# KANK1 ANK_REP_REGION domain-containing protein, Sus scrofa

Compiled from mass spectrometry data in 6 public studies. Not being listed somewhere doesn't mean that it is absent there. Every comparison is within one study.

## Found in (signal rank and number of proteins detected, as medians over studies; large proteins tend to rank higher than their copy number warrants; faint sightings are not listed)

- anterior pituitary cells; no. 970 of 6400 (1 study)
- glomerulus; no. 620 of 1400 (1 study)
- artery; no. 820 of 2100 (1 study)
- pancreatic ductal organoids; no. 4100 of 8300 (1 study)
- left ventricle; no. 3300 of 5000 (1 study)
- liver; no. 3700 of 5600 (1 study)